Caenorhabditis elegans mans-2 (Mannosyl-oligosaccharide 1,2-alpha-mannosidase mans-2)

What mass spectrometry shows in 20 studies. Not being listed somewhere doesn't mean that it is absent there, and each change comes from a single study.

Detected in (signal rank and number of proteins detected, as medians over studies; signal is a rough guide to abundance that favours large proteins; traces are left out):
intestine; rank 840 of 2100 (1 study)
young adult; rank 1500 of 5200 (2 studies, 1200 to 1700)
larva; rank 1200 of 3300 (1 study)
gravid adult; rank 1400 of 3400 (1 study)
L4 larva; rank 2000 of 6000 (1 study)
whole animal; rank 2100 of 5500 (2 studies, 1900 to 2400)
whole body; rank 2100 of 5200 (6 studies, 1700 to 3600)
whole organism; rank 2100 of 4500 (5 studies, 790 to 3100)

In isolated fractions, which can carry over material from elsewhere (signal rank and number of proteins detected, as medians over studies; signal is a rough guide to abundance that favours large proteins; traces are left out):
L4 larva, mitochondria; rank 690 of 5900 (1 study)

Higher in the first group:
added Sip1 vs no added chaperone, in insoluble fraction of lysate from non-synchronized hsp-17 deletion Caenorhabditis elegans heated at 37 °C: 1.6× (n=4)

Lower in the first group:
ufd-3 mutant vs wild type, in whole Caenorhabditis elegans worms: 1.5× (n=3)
day 5 vs day 1 of adulthood, wild type, in whole adult C. elegans worms: 2.1× (n=4)

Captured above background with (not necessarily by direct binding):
ENDU-2::EGFP pull-down vs control pull-down, in anti-GFP immunoprecipitates from Caenorhabditis elegans animals: quantified only in ENDU-2 IP (n=2)